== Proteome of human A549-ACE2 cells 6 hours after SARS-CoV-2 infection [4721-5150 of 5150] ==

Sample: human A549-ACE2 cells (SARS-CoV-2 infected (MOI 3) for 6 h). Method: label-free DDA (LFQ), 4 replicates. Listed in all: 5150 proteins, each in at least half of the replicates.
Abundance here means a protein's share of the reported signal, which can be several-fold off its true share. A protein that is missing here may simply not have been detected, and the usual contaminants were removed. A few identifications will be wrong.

TMEM179B: 2.1 ppm, seen in 3 of 4; STX16: 2.1 ppm, seen in 3 of 4; NRF1: 2.1 ppm, seen in 2 of 4; ZBTB21: 2.1 ppm, seen in 3 of 4; SLC35B1: 2 ppm, seen in 3 of 4; EMC9: 2 ppm; RPP14: 2 ppm, seen in 2 of 4; ZFP91: 2 ppm, seen in 2 of 4; TMEM161A: 2 ppm; RICTOR: 2 ppm, seen in 3 of 4; CELSR1: 2 ppm, seen in 2 of 4; DECR2: 2 ppm, seen in 3 of 4; TOP3B: 2 ppm, seen in 3 of 4; PARS2: 2 ppm, seen in 3 of 4; UQCC6: 2 ppm, seen in 2 of 4; RBPMS/RBPMS2: 2 ppm; DUS2: 2 ppm, seen in 3 of 4; C9orf40: 2 ppm, seen in 3 of 4; FAM83D: 2 ppm, seen in 3 of 4.
SSBP3: 2 ppm, seen in 2 of 4; LRATD2: 2 ppm, seen in 2 of 4; KRAS: 2 ppm, seen in 2 of 4; SLC25A32: 2 ppm, seen in 3 of 4; VWA8: 2 ppm, seen in 3 of 4; CREG1: 2 ppm, seen in 2 of 4; FAM168A: 2 ppm, seen in 3 of 4; TSR3: 2 ppm; SMIM15: 2 ppm, seen in 2 of 4; MED24: 1.9 ppm, seen in 3 of 4; AGA: 1.9 ppm; TMEM63B: 1.9 ppm, seen in 3 of 4; NR2F2: 1.9 ppm, seen in 2 of 4; HOXC10: 1.9 ppm, seen in 3 of 4; R3HCC1: 1.9 ppm; CASTOR2: 1.9 ppm, seen in 3 of 4; PHF2: 1.9 ppm; ADAM9: 1.9 ppm, seen in 2 of 4; RHOT1: 1.9 ppm.
ARMC10: 1.9 ppm, seen in 3 of 4; USE1: 1.9 ppm; COMP/THBS4: 1.9 ppm; ELP4: 1.9 ppm, seen in 2 of 4; RNF138: 1.9 ppm, seen in 3 of 4; ZNF624: 1.9 ppm, seen in 3 of 4; HDAC8: 1.9 ppm, seen in 3 of 4; ANKRD52: 1.9 ppm, seen in 3 of 4; AGTPBP1: 1.9 ppm, seen in 3 of 4; SLC9A6: 1.9 ppm; SDHAF4: 1.9 ppm, seen in 3 of 4; WASHC2C: 1.9 ppm, seen in 3 of 4; TRNAU1AP: 1.9 ppm, seen in 2 of 4; STAG1: 1.8 ppm, seen in 2 of 4; RNF7: 1.8 ppm, seen in 3 of 4; PPP4R3B: 1.8 ppm, seen in 3 of 4; FBXL18: 1.8 ppm, seen in 3 of 4; FARS2: 1.8 ppm; SENP6: 1.8 ppm, seen in 2 of 4.
EXOC6B: 1.8 ppm, seen in 3 of 4; C1orf226: 1.8 ppm, seen in 2 of 4; POGK: 1.8 ppm, seen in 2 of 4; LGALS3BP: 1.8 ppm, seen in 3 of 4; ZNF318: 1.8 ppm, seen in 3 of 4; BRD7: 1.8 ppm, seen in 2 of 4; CBX4: 1.8 ppm, seen in 2 of 4; POMK: 1.8 ppm, seen in 3 of 4; COG6: 1.8 ppm, seen in 2 of 4; CDC25C: 1.8 ppm, seen in 3 of 4; SLC30A7: 1.8 ppm, seen in 3 of 4; SLC30A6: 1.8 ppm, seen in 3 of 4; CRTC2: 1.8 ppm, seen in 2 of 4; TENT4B: 1.8 ppm, seen in 3 of 4; TUSC1: 1.8 ppm, seen in 3 of 4; ARAF: 1.8 ppm, seen in 2 of 4; SPRYD7: 1.8 ppm, seen in 2 of 4; TAF4: 1.8 ppm, seen in 2 of 4; RABGAP1L: 1.8 ppm, seen in 2 of 4.
ETNK1: 1.8 ppm, seen in 2 of 4; CYB5R4: 1.8 ppm, seen in 3 of 4; AKT3: 1.8 ppm; TRIM11: 1.8 ppm, seen in 3 of 4; CIAO3: 1.8 ppm, seen in 3 of 4; PRTFDC1: 1.8 ppm, seen in 3 of 4; ZFAND5: 1.7 ppm, seen in 2 of 4; RMND1: 1.7 ppm; PLCH1: 1.7 ppm, seen in 3 of 4; NEFL: 1.7 ppm, seen in 3 of 4; FEZ2: 1.7 ppm; GNG10/DNAJC25: 1.7 ppm, seen in 3 of 4; BORCS5: 1.7 ppm, seen in 2 of 4; BORCS7: 1.7 ppm, seen in 2 of 4; ATG5: 1.7 ppm, seen in 2 of 4; GTF3C6: 1.7 ppm, seen in 2 of 4; RIOK3: 1.7 ppm; ARL8A: 1.7 ppm, seen in 2 of 4; VRK3: 1.7 ppm.
PDSS2: 1.7 ppm, seen in 3 of 4; TMEM230: 1.7 ppm, seen in 2 of 4; FAM117B: 1.7 ppm, seen in 3 of 4; NUBPL: 1.7 ppm, seen in 2 of 4; GM2A: 1.7 ppm, seen in 2 of 4; CLCN3/CLCN4/CLCN5: 1.7 ppm, seen in 3 of 4; SGSH: 1.7 ppm; ELOVL1: 1.7 ppm, seen in 2 of 4; MICU1: 1.7 ppm, seen in 2 of 4; ABHD6: 1.7 ppm, seen in 2 of 4; UXT: 1.7 ppm, seen in 2 of 4; UGT8: 1.7 ppm, seen in 3 of 4; CAMSAP2: 1.7 ppm, seen in 2 of 4; OSTM1: 1.6 ppm, seen in 3 of 4; PRR3: 1.6 ppm, seen in 2 of 4; GIT2: 1.6 ppm, seen in 2 of 4; SYNE2: 1.6 ppm, seen in 2 of 4; PJA2: 1.6 ppm, seen in 2 of 4; BCL7A: 1.6 ppm, seen in 2 of 4.
CWC25: 1.6 ppm, seen in 3 of 4; SLAIN2: 1.6 ppm, seen in 2 of 4; HABP4: 1.6 ppm, seen in 3 of 4; VHL: 1.6 ppm, seen in 2 of 4; WNK2: 1.6 ppm; RALB: 1.6 ppm, seen in 2 of 4; GTPBP3: 1.6 ppm, seen in 3 of 4; DUSP23: 1.6 ppm, seen in 3 of 4; SGPP1: 1.6 ppm, seen in 3 of 4; SLC35F2: 1.6 ppm, seen in 3 of 4; RBMX2: 1.6 ppm, seen in 2 of 4; PTDSS1: 1.6 ppm, seen in 2 of 4; PKNOX1: 1.6 ppm, seen in 2 of 4; CEP85: 1.6 ppm, seen in 2 of 4; AFF4: 1.6 ppm; TTC38: 1.5 ppm, seen in 2 of 4; TRIP4: 1.5 ppm, seen in 2 of 4; MED30: 1.5 ppm, seen in 3 of 4; TLE1: 1.5 ppm, seen in 3 of 4.
PCGF1: 1.5 ppm, seen in 3 of 4; BEND3: 1.5 ppm, seen in 3 of 4; TXNL4B: 1.5 ppm, seen in 3 of 4; TRIM32: 1.5 ppm, seen in 3 of 4; HIC2: 1.5 ppm, seen in 3 of 4; MED28: 1.5 ppm, seen in 2 of 4; PPIP5K2: 1.5 ppm, seen in 2 of 4; NCKIPSD: 1.5 ppm, seen in 2 of 4; IQSEC1: 1.5 ppm; XYLB: 1.5 ppm, seen in 2 of 4; SIN3B: 1.5 ppm, seen in 2 of 4; TAF5: 1.5 ppm, seen in 2 of 4; TLCD1: 1.5 ppm, seen in 3 of 4; FPGS: 1.5 ppm, seen in 2 of 4; ARL6: 1.5 ppm; ALG11: 1.5 ppm, seen in 3 of 4; KIF3B: 1.5 ppm, seen in 2 of 4; LNPEP: 1.5 ppm, seen in 2 of 4; CGN: 1.5 ppm, seen in 3 of 4.
NUFIP1: 1.5 ppm, seen in 2 of 4; DMD: 1.5 ppm, seen in 2 of 4; VIPAS39: 1.5 ppm, seen in 2 of 4; YES1: 1.5 ppm, seen in 2 of 4; RRM2B: 1.5 ppm, seen in 2 of 4; UPRT: 1.5 ppm, seen in 3 of 4; P3H4: 1.5 ppm; RASA1: 1.5 ppm; DCP2: 1.5 ppm, seen in 2 of 4; NXT1/NXT2: 1.5 ppm, seen in 2 of 4; MTA3: 1.5 ppm, seen in 2 of 4; TNIP1: 1.4 ppm, seen in 2 of 4; TRAPPC11: 1.4 ppm, seen in 3 of 4; ZFP36L2: 1.4 ppm; SLC25A15: 1.4 ppm, seen in 3 of 4; RBM23: 1.4 ppm, seen in 3 of 4; MAFG: 1.4 ppm, seen in 3 of 4; VPS13A: 1.4 ppm, seen in 3 of 4; DPY19L1: 1.4 ppm, seen in 3 of 4.
PKMYT1: 1.4 ppm, seen in 2 of 4; HEMK2: 1.4 ppm, seen in 3 of 4; MED19: 1.4 ppm, seen in 2 of 4; MOB3A: 1.4 ppm, seen in 3 of 4; MED10: 1.4 ppm, seen in 2 of 4; TUSC2: 1.4 ppm, seen in 3 of 4; PDK1: 1.4 ppm; TMEM87A: 1.4 ppm, seen in 2 of 4; PIK3R2: 1.4 ppm, seen in 3 of 4; ORMDL1: 1.4 ppm, seen in 2 of 4; RNF5: 1.4 ppm, seen in 2 of 4; CD46: 1.4 ppm, seen in 2 of 4; MYSM1: 1.4 ppm, seen in 3 of 4; MBLAC2: 1.4 ppm, seen in 2 of 4; OTUD7B: 1.3 ppm, seen in 2 of 4; APLP2: 1.3 ppm, seen in 2 of 4; ARHGAP18: 1.3 ppm, seen in 3 of 4; PIAS1: 1.3 ppm, seen in 2 of 4; RETREG2: 1.3 ppm, seen in 2 of 4.
FOXJ3: 1.3 ppm, seen in 2 of 4; TESC: 1.3 ppm, seen in 2 of 4; ZFYVE19: 1.3 ppm; PUS7L: 1.3 ppm, seen in 3 of 4; TM9SF1: 1.3 ppm, seen in 2 of 4; MED11: 1.3 ppm, seen in 2 of 4; AKAP9: 1.3 ppm, seen in 2 of 4; FKBP14: 1.3 ppm, seen in 2 of 4; CD55: 1.3 ppm, seen in 2 of 4; ALDH1L1: 1.3 ppm, seen in 2 of 4; GPS2: 1.3 ppm, seen in 2 of 4; LARP1B: 1.3 ppm, seen in 3 of 4; PAAF1: 1.3 ppm, seen in 2 of 4; RBM15B: 1.3 ppm, seen in 2 of 4; SYVN1: 1.3 ppm, seen in 2 of 4; IFT172: 1.3 ppm, seen in 2 of 4; CWF19L2: 1.3 ppm, seen in 2 of 4; DLX2/DLX5: 1.3 ppm, seen in 2 of 4; ZNF146: 1.3 ppm, seen in 2 of 4.
ARID3A: 1.3 ppm, seen in 2 of 4; C2orf76: 1.3 ppm, seen in 2 of 4; TRAPPC2/TRAPPC2B: 1.3 ppm, seen in 2 of 4; NF2: 1.3 ppm, seen in 2 of 4; CASP8AP2: 1.2 ppm, seen in 2 of 4; CLK2: 1.2 ppm, seen in 2 of 4; VAV2: 1.2 ppm, seen in 2 of 4; MOB2: 1.2 ppm, seen in 2 of 4; DAPK3: 1.2 ppm, seen in 2 of 4; SASS6: 1.2 ppm, seen in 2 of 4; SCFD2: 1.2 ppm, seen in 3 of 4; ZNF592: 1.2 ppm, seen in 2 of 4; WFS1: 1.2 ppm, seen in 3 of 4; SEPTIN3: 1.2 ppm, seen in 3 of 4; NEDD1: 1.2 ppm, seen in 2 of 4; FAM98C: 1.2 ppm, seen in 2 of 4; DTL: 1.2 ppm, seen in 2 of 4; DTNA: 1.2 ppm, seen in 2 of 4; SLMAP: 1.2 ppm, seen in 2 of 4.
ITGB5: 1.2 ppm, seen in 2 of 4; TDP1: 1.2 ppm, seen in 2 of 4; MAP3K2: 1.2 ppm, seen in 3 of 4; RFLNB: 1.2 ppm, seen in 2 of 4; DHX40: 1.2 ppm, seen in 2 of 4; OS9: 1.2 ppm, seen in 2 of 4; NT5DC3: 1.2 ppm, seen in 2 of 4; MLLT3: 1.2 ppm, seen in 2 of 4; TUBGCP6: 1.2 ppm, seen in 2 of 4; ZNF639: 1.2 ppm, seen in 2 of 4; ZNF579: 1.2 ppm, seen in 2 of 4; COG1: 1.2 ppm, seen in 2 of 4; PLXNA1: 1.2 ppm, seen in 2 of 4; TRAF3IP1: 1.2 ppm, seen in 3 of 4; ARHGEF12: 1.2 ppm, seen in 2 of 4; RPP21: 1.2 ppm, seen in 2 of 4; SNX7: 1.2 ppm, seen in 2 of 4; ZC3H8: 1.2 ppm, seen in 2 of 4; ZMYM1: 1.2 ppm, seen in 3 of 4.
TMEM41A: 1.2 ppm, seen in 2 of 4; PDP1: 1.1 ppm, seen in 2 of 4; KDM6A: 1.1 ppm, seen in 2 of 4; LIN7A: 1.1 ppm, seen in 2 of 4; PDLIM2: 1.1 ppm, seen in 2 of 4; CD58: 1.1 ppm, seen in 2 of 4; TNIK: 1.1 ppm, seen in 2 of 4; POMGNT2: 1.1 ppm, seen in 3 of 4; FNBP1: 1.1 ppm, seen in 2 of 4; ATF7: 1.1 ppm, seen in 2 of 4; KATNB1: 1.1 ppm, seen in 2 of 4; TSPYL2: 1.1 ppm, seen in 2 of 4; ERF: 1.1 ppm, seen in 3 of 4; SMIM26: 1.1 ppm, seen in 2 of 4; TMEM106B: 1.1 ppm, seen in 2 of 4; ENDOD1: 1.1 ppm, seen in 2 of 4; KLHL9: 1.1 ppm, seen in 2 of 4; JTB: 1.1 ppm, seen in 2 of 4; ABL2: 1.1 ppm, seen in 2 of 4.
NRDE2: 1.1 ppm, seen in 2 of 4; GLIPR2: 1.1 ppm, seen in 2 of 4; GPX1: 1.1 ppm, seen in 2 of 4; MBD2: 1.1 ppm, seen in 2 of 4; RUFY3: 1.1 ppm, seen in 2 of 4; PPP2CB: 1.1 ppm, seen in 2 of 4; RNF10: 1 ppm, seen in 2 of 4; PTGR3: 1 ppm, seen in 2 of 4; SHCBP1: 1 ppm, seen in 2 of 4; IFT81: 1 ppm, seen in 3 of 4; PTDSS2: 1 ppm, seen in 2 of 4; POLG2: 1 ppm, seen in 2 of 4; GPC4: 1 ppm, seen in 2 of 4; RBM38/RBM24: 1 ppm, seen in 2 of 4; PLGRKT: 1 ppm, seen in 2 of 4; GPC6: 1 ppm, seen in 2 of 4; RXRB: 1 ppm, seen in 2 of 4; SLC25A20: 1 ppm, seen in 2 of 4; METTL15: 1 ppm, seen in 2 of 4.
APBB1: 1 ppm, seen in 2 of 4; KLHL11: 0.99 ppm, seen in 2 of 4; MCL1: 0.99 ppm, seen in 3 of 4; CTNNBIP1: 0.99 ppm, seen in 2 of 4; ECT2: 0.98 ppm, seen in 2 of 4; ROBO1: 0.98 ppm, seen in 2 of 4; MKNK1: 0.98 ppm, seen in 2 of 4; GCC1: 0.98 ppm, seen in 2 of 4; ITM2B: 0.98 ppm, seen in 2 of 4; USP3: 0.97 ppm, seen in 2 of 4; USP33: 0.97 ppm, seen in 2 of 4; BRMS1L: 0.95 ppm, seen in 2 of 4; TIMM10B: 0.95 ppm, seen in 2 of 4; RGPD5: 0.95 ppm, seen in 2 of 4; SOS1: 0.95 ppm, seen in 2 of 4; CHD7: 0.94 ppm, seen in 2 of 4; FBXO28: 0.94 ppm, seen in 2 of 4; MAD2L2: 0.94 ppm, seen in 2 of 4; ZNF687: 0.94 ppm, seen in 2 of 4.
GHDC: 0.94 ppm, seen in 2 of 4; GSTCD: 0.92 ppm, seen in 2 of 4; BAHCC1: 0.92 ppm, seen in 2 of 4; TMBIM6: 0.92 ppm, seen in 2 of 4; GGCX: 0.92 ppm, seen in 2 of 4; RBM41: 0.91 ppm, seen in 2 of 4; TPBG: 0.91 ppm, seen in 2 of 4; GMEB2: 0.91 ppm, seen in 2 of 4; OTUD3: 0.91 ppm, seen in 2 of 4; ACTR3B: 0.9 ppm, seen in 2 of 4; SMIM8: 0.9 ppm, seen in 2 of 4; ADAT2: 0.9 ppm, seen in 2 of 4; MTUS1: 0.9 ppm, seen in 2 of 4; MUL1: 0.87 ppm, seen in 2 of 4; EP300: 0.87 ppm, seen in 2 of 4; PPP2R2D: 0.87 ppm, seen in 2 of 4; NF1: 0.86 ppm, seen in 2 of 4; HNRNPCL4/HNRNPCL1/HNRNPCL3: 0.86 ppm, seen in 2 of 4; WDR41: 0.86 ppm, seen in 3 of 4.
HDAC3: 0.86 ppm, seen in 2 of 4; EIF4EBP1: 0.85 ppm, seen in 2 of 4; RAB22A: 0.85 ppm, seen in 2 of 4; LRRC8A: 0.85 ppm, seen in 2 of 4; POGLUT2: 0.85 ppm, seen in 2 of 4; CAMLG: 0.84 ppm, seen in 2 of 4; KIF20B: 0.84 ppm, seen in 2 of 4; STAT6: 0.84 ppm, seen in 2 of 4; ZHX1: 0.84 ppm, seen in 2 of 4; MTX3: 0.83 ppm, seen in 2 of 4; CAAP1: 0.83 ppm, seen in 2 of 4; VMA22: 0.83 ppm, seen in 2 of 4; PSMC3IP: 0.83 ppm, seen in 2 of 4; SIRT3: 0.82 ppm, seen in 2 of 4; RAB27A: 0.82 ppm, seen in 2 of 4; BTN2A1: 0.82 ppm, seen in 2 of 4; AFAP1: 0.82 ppm, seen in 2 of 4; DNMT3B: 0.82 ppm, seen in 2 of 4; TBPL1: 0.81 ppm, seen in 2 of 4.
ABCC2: 0.81 ppm, seen in 2 of 4; TMEM160: 0.81 ppm, seen in 2 of 4; MCRIP2: 0.8 ppm, seen in 2 of 4; GTF2H5: 0.8 ppm, seen in 2 of 4; BNIP2: 0.79 ppm, seen in 2 of 4; SLC44A1: 0.79 ppm, seen in 2 of 4; RBPJ: 0.78 ppm, seen in 2 of 4; POGLUT1: 0.78 ppm, seen in 2 of 4; HEATR5A: 0.77 ppm, seen in 2 of 4; GPCPD1: 0.77 ppm, seen in 2 of 4; ALDH3B1: 0.77 ppm, seen in 2 of 4; RCCD1: 0.77 ppm, seen in 2 of 4; BRWD1: 0.77 ppm, seen in 2 of 4; VARS2: 0.77 ppm, seen in 2 of 4; DTWD2: 0.76 ppm, seen in 2 of 4; B3GALT6: 0.76 ppm, seen in 2 of 4; IFT46: 0.76 ppm, seen in 2 of 4; CDKN2C: 0.76 ppm, seen in 2 of 4; IFT52: 0.76 ppm, seen in 2 of 4.
ACAD8: 0.76 ppm, seen in 2 of 4; ENPP1: 0.76 ppm, seen in 2 of 4; FIGNL1: 0.75 ppm, seen in 2 of 4; TMEM259: 0.75 ppm, seen in 2 of 4; DMAC2L: 0.74 ppm, seen in 2 of 4; WDR37: 0.73 ppm, seen in 2 of 4; YAE1: 0.73 ppm, seen in 2 of 4; BCL2L1: 0.73 ppm, seen in 2 of 4; WLS: 0.72 ppm, seen in 2 of 4; WDR76: 0.71 ppm, seen in 2 of 4; E2F4: 0.71 ppm, seen in 2 of 4; GPR180: 0.7 ppm, seen in 2 of 4; PRKAR1B: 0.7 ppm, seen in 2 of 4; RAB3IP: 0.68 ppm, seen in 2 of 4; FAM234A: 0.67 ppm, seen in 2 of 4; SLC27A2: 0.66 ppm, seen in 2 of 4; SLC7A6OS: 0.66 ppm, seen in 2 of 4; RPS6KB2: 0.65 ppm, seen in 2 of 4; BMP2K: 0.65 ppm, seen in 2 of 4.
TLE5: 0.65 ppm, seen in 2 of 4; HYCC1/HYCC2: 0.65 ppm, seen in 2 of 4; PKP3: 0.65 ppm, seen in 2 of 4; TCF12: 0.62 ppm, seen in 2 of 4; ADAM17: 0.62 ppm, seen in 2 of 4; REPIN1: 0.61 ppm, seen in 2 of 4; IFT57: 0.61 ppm, seen in 2 of 4; ULK3: 0.61 ppm, seen in 2 of 4; PROSER1: 0.61 ppm, seen in 2 of 4; CNTNAP2: 0.61 ppm, seen in 2 of 4; CALCOCO1: 0.6 ppm, seen in 2 of 4; DYNC2LI1: 0.6 ppm, seen in 2 of 4; CCNL1: 0.59 ppm, seen in 2 of 4; EP400: 0.58 ppm, seen in 2 of 4; ZNF48: 0.58 ppm, seen in 2 of 4; WDR62: 0.58 ppm, seen in 2 of 4; CLN3: 0.58 ppm, seen in 2 of 4; TMEM128: 0.58 ppm, seen in 2 of 4; NCK2: 0.57 ppm, seen in 2 of 4.
MAN1B1: 0.57 ppm, seen in 2 of 4; ACTMAP: 0.56 ppm, seen in 2 of 4; BARGIN: 0.56 ppm, seen in 2 of 4; LDB1: 0.55 ppm, seen in 2 of 4; ZFX/ZFY: 0.55 ppm, seen in 2 of 4; FARP2: 0.55 ppm, seen in 2 of 4; LIAT1: 0.55 ppm, seen in 2 of 4; THBS1: 0.54 ppm, seen in 2 of 4; MBIP: 0.54 ppm, seen in 2 of 4; FYTTD1: 0.53 ppm, seen in 2 of 4; ARHGEF10: 0.53 ppm, seen in 2 of 4; TGFBI: 0.53 ppm, seen in 2 of 4; MTMR6: 0.53 ppm, seen in 2 of 4; HUS1: 0.52 ppm, seen in 2 of 4; RNF121/RNF175: 0.49 ppm, seen in 2 of 4; MARK1: 0.49 ppm, seen in 2 of 4; DNAJB14: 0.49 ppm, seen in 2 of 4; HDAC6: 0.49 ppm, seen in 2 of 4; ATG12: 0.49 ppm, seen in 2 of 4.
REEP3: 0.48 ppm, seen in 2 of 4; SARM1: 0.47 ppm, seen in 2 of 4; XRCC3: 0.47 ppm, seen in 2 of 4; ICE2: 0.45 ppm, seen in 2 of 4; DLGAP4: 0.43 ppm, seen in 2 of 4; ZNF185: 0.41 ppm, seen in 2 of 4; PTAR1: 0.39 ppm, seen in 2 of 4; ANKRD13A: 0.38 ppm, seen in 2 of 4; TLN2: 0.33 ppm, seen in 2 of 4; NLRX1: 0.32 ppm, seen in 2 of 4; R3HCC1L: 0.22 ppm, seen in 2 of 4; TRMT44: 0.1 ppm, seen in 2 of 4.